Fam173a – family with sequence similarity 173, member A, Rattus norvegicus

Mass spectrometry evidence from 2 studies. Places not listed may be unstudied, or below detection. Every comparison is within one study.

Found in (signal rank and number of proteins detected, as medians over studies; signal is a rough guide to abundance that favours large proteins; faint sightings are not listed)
• left ventricle — no. 3000 of 5400 (1 study)
• right ventricle — no. 3100 of 5300 (1 study)
• left atrium — no. 3500 of 5600 (1 study)
• right atrium — no. 3600 of 5700 (1 study)
• heart — no. 4600 of 6700 (1 study)